Title: Mus musculus Opa3 (Optic atrophy 3 protein homolog)

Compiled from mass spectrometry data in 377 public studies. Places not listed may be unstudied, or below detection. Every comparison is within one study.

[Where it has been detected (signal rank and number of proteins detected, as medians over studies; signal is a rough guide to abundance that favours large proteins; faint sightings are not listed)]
- right ventricle [no. 750 of 4800 (4 studies, 460 to 1100)]
- left ventricle [no. 770 of 4700 (6 studies, 410 to 1200)]
- skeletal muscle fibers [no. 540 of 1800 (1 study)]
- left atrium [no. 1100 of 5300 (2 studies, 540 to 1600)]
- primary neurons [no. 1500 of 9200 (1 study)]
- right atrium [no. 1200 of 5500 (2 studies, 540 to 1800)]
- circle of Willis [no. 1000 of 4000 (1 study)]
- hypothalamus [no. 1200 of 6200 (6 studies, 780 to 1900)]
- heart [no. 1000 of 3700 (28 studies, middle half 750 to 1300)]
- cardiomyocytes [no. 680 of 1600 (4 studies, 630 to 2300)]
- C2C12 myotubes [no. 1300 of 5300 (2 studies)]
- intestinal epithelial cells [no. 1500 of 7300 (1 study)]
- spinal cord stem cell cultures [no. 1600 of 7700 (1 study)]
- heart infarct border zone [no. 1000 of 2900 (1 study)]
- Purkinje cells [no. 970 of 2600 (1 study)]
- soleus muscle [no. 1300 of 4800 (5 studies, 1300 to 2600)]
- hepatocytes [no. 1600 of 6600 (3 studies, 1500 to 4200)]
- nucleus accumbens [no. 1500 of 5400 (1 study)]
- tibialis anterior muscle [no. 1100 of 3000 (1 study)]
- astrocytes [no. 1700 of 6200 (1 study)]
- brown adipose tissue [no. 1500 of 4500 (8 studies, middle half 1200 to 1800)]
- retina [no. 1500 of 4500 (9 studies, middle half 1400 to 2100)]
- kidney tubules [no. 1800 of 6100 (2 studies, 1400 to 2100)]
- heart left ventricle [no. 1500 of 4200 (5 studies, 820 to 2200)]
- cerebellum [no. 1700 of 5700 (6 studies, 970 to 2200)]
- hippocampal CA pyramidal cell layer [no. 1400 of 3800 (1 study)]
- kidney [no. 1800 of 5200 (20 studies, middle half 1500 to 2200)]
- cortex [no. 1600 of 4200 (3 studies, 750 to 2400)]
- adipose tissue [no. 2000 of 6500 (1 study)]
- hippocampus [no. 1700 of 4800 (27 studies, middle half 1400 to 2600)]
- liver-recruited macrophages [no. 1700 of 4600 (1 study)]
- pancreatic cancer organoids [no. 1900 of 5100 (1 study)]
- naive CD4+ T cells [no. 1700 of 4200 (2 studies, 1400 to 2000)]
- cerebral cortex [no. 2100 of 6500 (10 studies, middle half 1700 to 2600)]
- marginal zone B cells [no. 1900 of 4900 (1 study)]
- splenic marginal zone B cells [no. 1900 of 4900 (1 study)]
- forebrain excitatory neurons [no. 1800 of 4700 (1 study)]
- tendon [no. 1600 of 3600 (1 study)]
- striatum [no. 2100 of 5700 (5 studies, 1700 to 4700)]
- hepatoma cells [no. 2600 of 8600 (1 study)]
- colon epithelial cells [no. 2000 of 4700 (3 studies, 1500 to 3700)]
- diaphragm [no. 2200 of 6100 (1 study)]
- MII oocytes [no. 2100 of 5200 (2 studies, 2000 to 2100)]
- peritoneal macrophages [no. 2400 of 6800 (1 study)]
- glomerulus [no. 2300 of 6300 (3 studies, 2000 to 3700)]
- liver [no. 2100 of 5100 (52 studies, middle half 1800 to 2500)]
- brain endothelial cells [no. 1900 of 4300 (5 studies, 1500 to 2100)]
- thoracic aorta [no. 2600 of 7900 (1 study)]
- quadriceps muscle [no. 1900 of 4000 (3 studies, 1300 to 1900)]
- colon [no. 2800 of 8800 (3 studies, 2600 to 3300)]
- gastrocnemius muscle [no. 1800 of 3800 (4 studies, 1700 to 2100)]
- dentate gyrus granule cell layer [no. 1800 of 3700 (1 study)]
- Hepa 1-6 cells [no. 2600 of 7800 (1 study)]
- pancreas [no. 2600 of 7400 (2 studies, 2300 to 2900)]
- triceps brachii muscle [no. 1400 of 2000 (1 study)]
- brain [no. 2300 of 5800 (29 studies, middle half 1600 to 2700)]
- small intestine [no. 2600 of 6900 (1 study)]
- splenic red pulp macrophages [no. 2500 of 6400 (1 study)]
- skeletal muscle [no. 1900 of 3700 (10 studies, middle half 1500 to 2200)]
- gonadal white adipocytes [no. 2700 of 7600 (1 study)]
- subcutaneous adipose tissue [no. 2900 of 8700 (1 study)]
- late 1-cell embryo [no. 2300 of 5200 (2 studies)]
- thymus [no. 2800 of 7900 (2 studies, 2200 to 3400)]
- NSC-34 cells [no. 2600 of 6300 (1 study)]
- pancreatic islets [no. 2500 of 5900 (5 studies, 1700 to 4500)]
- cortical neurons [no. 2700 of 6500 (4 studies, 2000 to 4400)]
- cultured microglia [no. 2800 of 7000 (1 study)]
- visceral adipose tissue [no. 3100 of 8700 (1 study)]
- Neuro-2a cells [no. 2800 of 7200 (2 studies, 2100 to 3600)]
- aorta [no. 2100 of 4000 (2 studies)]
- late 2-cell embryo [no. 2400 of 5200 (2 studies, 2300 to 2500)]
- small intestine epithelium [no. 2200 of 4200 (2 studies, 2100 to 2400)]
- forearm bone [no. 2700 of 6400 (1 study)]
- corpus callosum [no. 2500 of 5100 (2 studies)]
- proximal colon [no. 2700 of 5900 (1 study)]
- distal colon [no. 2700 of 6000 (1 study)]
- cortical astrocytes [no. 2800 of 6500 (1 study)]
- hematopoietic progenitor cells [no. 2900 of 6600 (1 study)]
- intestinal organoids [no. 2600 of 5300 (2 studies, 2500 to 2700)]
- kidney glomerulus [no. 3400 of 8800 (1 study)]
- primary hepatocytes [no. 2600 of 4900 (2 studies, 2000 to 3100)]
- muscle-tendon junction [no. 2200 of 3400 (1 study)]
- Hoxb8-derived neutrophils [no. 2300 of 3900 (1 study)]
- gastric epithelial cells [no. 2500 of 4400 (1 study)]
- pelvis [no. 2900 of 6100 (1 study)]
- Hoxb8 progenitor cells [no. 2600 of 4800 (1 study)]
- muscle [no. 2200 of 3500 (1 study)]
- dentate gyrus [no. 2600 of 4700 (1 study)]
- stomach [no. 3300 of 7700 (3 studies, 1600 to 4300)]
- neural retina [no. 3000 of 6200 (2 studies, 2500 to 3500)]
- prefrontal cortex [no. 2700 of 5100 (3 studies, 2300 to 3300)]
- Paneth cells (Mus musculus with Salmonella enterica) [no. 2600 of 4600 (1 study)]
- hippocampal neurons [no. 3300 of 7300 (2 studies, 3300 to 3400)]
- N9 microglia [no. 3100 of 6300 (1 study)]
- ileum [no. 3100 of 6100 (1 study)]
- MIN6 cells [no. 3600 of 8300 (1 study)]
- microglia [no. 3200 of 6700 (6 studies, 2900 to 3800)]
- spinal cord macrophages [no. 3600 of 8400 (1 study)]
- femur [no. 3200 of 6200 (1 study)]
- RAW264.7 cells [no. 3200 of 6200 (1 study)]
- cardiac outflow tract [no. 3300 of 6200 (1 study)]
- Paneth cells [no. 2800 of 4600 (1 study)]
- reprogrammed hepatocytes [no. 2600 of 3800 (1 study)]
- cecum [no. 2700 of 4200 (1 study)]
- colon epithelium (Mus musculus with Citrobacter rodentium) [no. 3300 of 6300 (1 study)]
- calvaria [no. 2800 of 4600 (1 study)]
- lung [no. 3900 of 8400 (5 studies, 1900 to 4100)]
- activated CD4+ T cells [no. 2900 of 4600 (2 studies, 2500 to 3400)]
- fibroblasts [no. 3500 of 6400 (2 studies, 3300 to 3600)]
- IMG microglial cells [no. 4000 of 8100 (1 study)]
- neuroblastoma tumor [no. 4000 of 8200 (2 studies, 3800 to 4200)]
- jejunum [no. 3300 of 5400 (3 studies, 2500 to 4100)]
- CD8+ T cells [no. 3600 of 6700 (6 studies, 2900 to 4800)]
- embryonic stem cells [no. 3800 of 7000 (4 studies, 2100 to 4500)]
- epididymal white adipose tissue [no. 3600 of 6200 (3 studies, 1800 to 3800)]
- large intestine [no. 3900 of 7300 (1 study)]
- bEnd.3 cells [no. 3300 of 5300 (2 studies, 3100 to 3600)]
- subcutaneous white adipose tissue [no. 3800 of 6900 (2 studies, 3500 to 4100)]
- spleen [no. 4200 of 8200 (4 studies, 3000 to 4500)]
- MEF cells [no. 3300 of 5100 (1 study)]
- dorsal root ganglion [no. 4400 of 8800 (2 studies, 3400 to 5400)]
- CD4+ T cells [no. 4000 of 7200 (4 studies, 2300 to 4200)]
- thalamus [no. 4500 of 8800 (1 study)]
- J774A.1 cells [no. 3700 of 5900 (1 study)]
- forebrain [no. 4200 of 7600 (1 study)]
- immortalized bone marrow-derived macrophages [no. 3800 of 6300 (1 study)]
- LM3 cells [no. 3700 of 5800 (1 study)]
- embryonic fibroblasts [no. 4000 of 6900 (9 studies, middle half 3100 to 4400)]
- intestine [no. 4300 of 7800 (2 studies, 3600 to 5000)]
- glomeruli [no. 4800 of 9700 (1 study)]
- spleen B cells [no. 3600 of 5300 (1 study)]
- lung tumor [no. 3700 of 5500 (1 study)]
- small cell lung cancer cells [no. 3800 of 5700 (1 study)]
- activated B cells [no. 4400 of 7800 (2 studies, 4300 to 4600)]
- NIH-3T3 cells [no. 4000 of 6200 (2 studies, 3600 to 4400)]
- BMA3.1A7 cells [no. 3800 of 5500 (1 study)]
- BV-2 cells [no. 4700 of 8100 (1 study)]
- lung fibroblasts [no. 4400 of 7100 (1 study)]
- bone marrow-derived macrophages [no. 4200 of 6300 (3 studies, 3600 to 4400)]
- B cells [no. 4300 of 6800 (2 studies, 3600 to 5000)]
- gonadal adipose tissue [no. 4300 of 6400 (1 study)]
- pancreatic cancer cells [no. 4600 of 7100 (1 study)]
- testis [no. 5500 of 8900 (2 studies, 3800 to 7200)]

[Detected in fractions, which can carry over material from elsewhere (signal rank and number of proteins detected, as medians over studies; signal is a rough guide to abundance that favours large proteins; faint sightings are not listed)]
- heart, mitochondria [no. 210 of 1200 (6 studies, 140 to 350)]
- brain, mitochondria [no. 350 of 2500 (2 studies, 180 to 520)]
- heart, membranes [no. 390 of 2700 (1 study)]
- kidney, mitochondria [no. 380 of 1600 (1 study)]
- heart left ventricle, soluble fraction [no. 750 of 3800 (1 study)]
- cerebral cortex, synaptosomes [no. 1200 of 8100 (1 study)]
- hippocampus, synaptosomes [no. 1100 of 6600 (2 studies)]
- heart, decellularized extracellular matrix [no. 760 of 2600 (1 study)]
- brain microvessels, microvascular fragments [no. 1400 of 9100 (1 study)]
- hippocampus, P2 membrane fraction [no. 820 of 2900 (1 study)]
- cortical neuron soma, soma [no. 1200 of 5800 (1 study)]
- hippocampus, synaptic membranes [no. 860 of 2900 (1 study)]
- striatum, synaptosomes [no. 1400 of 7800 (1 study)]
- mesothelial cells, membranes [no. 1600 of 6000 (1 study)]
- bone marrow, membranes [no. 2600 of 8900 (1 study)]

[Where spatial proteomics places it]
- mitochondrion [cortical neurons, primary neurons, liver]

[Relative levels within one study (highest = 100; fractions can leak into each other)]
- kidney 100, lung 35, thymus 11
- heart 100, brain 59, skeletal muscle 37, gonadal adipose tissue 35, down to liver 14
- dorsal spinal cord 100, dorsal root ganglion 26, paw skin 15, sciatic nerve 14
- fractions of neural stem cells: nucleus 100, whole 64, cytosol 30
- fractions of 4T1 cells: blebbisomes 100, motile vesicles 88, 2800 g pellet 83, large extracellular vesicles 18

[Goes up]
- MYCi361 vs untreated, both activated, in primary B cells from mouse lymph nodes: 1.6× (n=3)
- methyl beta-cyclodextrin (24 h) vs vehicle, in membrane fraction of bone marrow cells from INR leukemic mice cultured ex vivo: 2.5× (n=3)
- 4 weeks vs 1 week of age, in brain of C57BL/6J mice: 2.3× (n=9)
- 12 weeks high-fat diet vs chow diet, in wild type, in brown adipose tissue of mice: 1.5× (n=4)
- COX10 knockout vs wild type, in gastrocnemius muscle of adult male mice: 3.4× (n=3)
- 120 h vs 0 h, in mouse embryonic stem cell-derived gastruloids: 1.8× (n=3)
- 96 h vs 0 h, in mouse embryonic stem cell-derived gastruloids: quantified only in 96 h (n=3)
- day 4 neutrophils vs day 0 progenitors, control cells, in neutrophils differentiated from mouse Hoxb8 cells for 4 days vs mouse Hoxb8 cell-derived progenitors, before differentiation: 1.7× (n=3)
- 4 weeks vs 1 week of age, in kidney of C57BL/6J mice: 2.2× (n=10)
- 4 weeks vs 1 week of age, in liver of C57BL/6J mice: 2.3× (n=10)
- low arginine vs normal arginine medium, both with DMSO, in mouse MBEC4 brain microvascular endothelial cells: 1.6× (n=3)
- low arginine vs normal arginine medium, both with GCN2iB, in mouse MBEC4 brain microvascular endothelial cells: 1.8× (n=3)
- E15.5 vs E14, in neocortex lysate of CD-1 mice: 2.1× (n=3)
- Mfn2 knockout vs control, at 8 weeks, in YFP-high sorted Purkinje neurons of mice: 1.6× (n=3)
- cold (5 °C) vs thermoneutral (30 °C), 3 weeks, in subcutaneous white adipose tissue of male C57BL/6J mice: 2.2× (n=5)
- 5% protein vs 20% protein diet, both high-carbohydrate, wild type, in white adipose tissue of mice: 1.6× (n=4)

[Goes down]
- activated vs naive, in primary B cells from mouse lymph nodes: 3× (n=3)
- TLR9 ligand added vs none, in Rock1 knockout B cells stimulated with anti-IgM and anti-CD40, in splenic CD23+ B cells from mice, purified and stimulated in vitro: 1.4× (n=4)
- anti-CD40 + IL-4 (40 h) vs naive, in B cells purified from lymph nodes of adult C57BL/6 mice: 1.5× (n=3)
- anti-IgM + anti-CD40 (40 h) vs naive, in B cells purified from lymph nodes of adult C57BL/6 mice: 1.7× (n=3)
- anti-IgM + anti-CD40 + IL-4 (40 h) vs naive, in B cells purified from lymph nodes of adult C57BL/6 mice: 1.8× (n=3)
- anti-IgM + IL-4 (40 h) vs naive, in B cells purified from lymph nodes of adult C57BL/6 mice: 1.8× (n=3)
- T-cadherin siRNA vs control siRNA, in C2C12 mouse myotubes: 1.7× (n=4)
- Usp30 knockout vs wild type, IL-2 maintained, in in vitro activated cytotoxic T lymphocytes from mouse, maintained in IL-2: 4.6× (n=4)
- Usp30 knockout vs wild type, both restimulated with anti-CD3 for 4.5 h, in in vitro activated cytotoxic T lymphocytes from mouse, maintained in IL-2: 10× (n=4)
- Usp30 knockout vs wild type, both restimulated with anti-CD3 for 4.5 h plus cycloheximide, in in vitro activated cytotoxic T lymphocytes from mouse, maintained in IL-2: quantified only in WT TCR + CHX (n=4)
- treated vs untreated, in distal colon of mice: 1.8× (n=8)
- muscle-specific Taz knockout vs wild type, both on high-fat control diet, in gastrocnemius muscle of adult male mice: 1.7× (n=5)
- muscle-specific Taz knockout vs wild type, both on high-fat diet with fish oil, in gastrocnemius muscle of adult male mice: 1.6× (n=4)
- medium from Atg7 knockout adipocytes vs medium from wild type adipocytes, both on high-fat diet, in medium conditioned for 24 h by gonadal white adipose tissue adipocytes from high-fat-diet-fed mice: 1.7× (n=4)
- Bud23 knockout (Mck-Cre) vs Cre-negative littermate control, in hearts of 26-day-old Bud23 fl/fl mice: 1.7× (n=3)
- heterozygous Chchd10 mutant knock-in vs wild type, in heart tissue of mice: 2.2× (n=4)
- Rbm20-R636Q homozygous (DCM) vs wild type, both given PBS, in hearts of mice: 1.3× (n=4)
- Rbm20 P635L knock-in vs wild type, in NP-40 soluble fraction of left ventricles of 14-17 week old mice: 1.8× (n=6)
- Rbm20 R636Q knock-in vs wild type, in NP-40 soluble fraction of left ventricles of 14-17 week old mice: 2.2× (n=6)
- high-fat diet-induced obesity vs chow-fed control, in inguinal white adipose tissue of adult male C57BL/6J mice: 2.1× (n=5)
- unilateral ureteral obstruction vs sham operation, in kidney of adult mice: 4.2× (n=5)
- hepatocyte-specific Atg7 knockout vs control, in cytoplasmic fraction of livers from 3-month-old C57BL/6 mice: 1.6×
- postnatal day 10 vs day 5, in oocytes isolated from mouse ovaries: 1.6× (n=6)
- Pkp2 conditional knockout vs control, in right ventricle of mice: 1.8× (n=5)

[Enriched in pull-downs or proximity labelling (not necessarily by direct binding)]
- astrocyte TurboID endfoot pull-down vs tdTomato control pull-down, both PBS-injected, in streptavidin pull-downs of biotinylated proteins from isolated cortical blood vessels of adult mice with astrocyte-specific AAV expression: 3.5× (n=3)
- Tfam-FLAG vs wild-type anti-FLAG pull-down, high-salt buffer, in anti-FLAG pull-downs from crude mitochondria of heart of 13-week-old mice: quantified only in FLAG high salt (n=4)

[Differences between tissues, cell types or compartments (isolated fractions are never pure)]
- MoVes vs small EVs, in extracellular vesicles from mouse 4T1 breast cancer cells: quantified only in MoVes (n=3)
- MoVes vs large EVs, in extracellular vesicles from mouse 4T1 breast cancer cells: 4.4× higher (n=3)
- cerebellum vs hippocampus, males, in Mus musculus synaptic membranes: 1.9× lower (n=4)
- dorsal spinal cord vs dorsal root ganglia, in Mus musculus: 3.6× higher (n=6)
- left atrium vs left ventricle, in heart tissue of mice: 1.9× lower (n=3)
- lung vs kidney, in Mus musculus: 3.3× lower (n=3)
- nucleus vs cytosol, in mouse neural stem cells: 3.3× higher (n=4)
- right atrium vs right ventricle, in heart tissue of mice: 2.5× lower (n=3)